**Arabidopsis thaliana Expressed protein (At2g03510)**

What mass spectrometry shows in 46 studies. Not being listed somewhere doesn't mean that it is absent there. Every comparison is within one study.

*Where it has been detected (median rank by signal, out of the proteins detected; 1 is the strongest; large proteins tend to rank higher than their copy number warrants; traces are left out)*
cell suspension culture  no. 420 of 4800 (1 study)
cultured cells  no. 390 of 3500 (3 studies, 280 to 1300)
mature pollen  no. 640 of 3700 (1 study)
seed  no. 1100 of 7800 (1 study)
root  no. 1300 of 6600 (5 studies, 1200 to 1500)
leaf epidermis (Arabidopsis thaliana with Fusarium graminearum)  no. 1100 of 3600 (1 study)
leaf epidermis  no. 1200 of 3700 (1 study)
leaf trichomes  no. 620 of 940 (1 study)
dry seed  no. 1200 of 2800 (1 study)
leaf  no. 1200 of 3000 (7 studies, 1100 to 2200)
shoot  no. 1700 of 5000 (2 studies, 1600 to 1800)
whole plant  no. 1900 of 4600 (5 studies, 1200 to 2300)
rosette  no. 2300 of 4600 (2 studies, 2200 to 2400)
seedling  no. 2500 of 4500 (10 studies, middle half 1800 to 2600)

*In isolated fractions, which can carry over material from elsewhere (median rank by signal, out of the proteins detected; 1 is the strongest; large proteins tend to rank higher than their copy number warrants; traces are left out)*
inflorescence, nuclei-enriched extract  no. 260 of 3200 (1 study)
root, plasma membrane  no. 600 of 4800 (1 study)
leaf nuclei, nuclear extract  no. 370 of 1600 (1 study)
seed, polysomes  no. 750 of 5300 (1 study)
cultured cells, clathrin-coated vesicles  no. 770 of 3400 (1 study)
seed, monosomes  no. 1100 of 6300 (1 study)
chloroplasts  no. 980 of 3700 (1 study)

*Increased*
amiNAA10 knockdown vs wild type, in leaves of Arabidopsis thaliana: 1.6x (n=3)
pNHP1 line vs wild type, in leaves of 28-day-old Arabidopsis thaliana plants: 2x (n=3)
pNHP2 line vs wild type, in leaves of 28-day-old Arabidopsis thaliana plants: 2.1x (n=3)
8 h high light vs normal light, in leaves of 5-week-old Arabidopsis thaliana Col-0 plants: 1.6x (n=4)
Cvi-0 vs Col-0, imbibed seeds, monosomal fraction, in seeds of Arabidopsis thaliana accession Cvi-0 vs seeds of Arabidopsis thaliana accession Col-0: 3.3x (n=3)
150 mM NaCl for 2 days vs untreated, in Col-0, in seedlings of Arabidopsis thaliana Col-0: 1.8x (n=3)
var1-1 mutant vs wild type, under cold stress at 12 °C, in whole Arabidopsis thaliana plants: 2x (n=3)

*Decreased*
light-grown vs dark-grown, in Arabidopsis thaliana cell suspension cultures: 1.7x (n=4)
carbon starvation vs control with carbon, in Arabidopsis thaliana Col-0 plants: 2.8x (n=4)

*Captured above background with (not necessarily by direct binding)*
AHA-labelled click enrichment vs no-AHA control, in click-enriched newly synthesized proteins from Arabidopsis thaliana seedlings: 2.4x (n=4)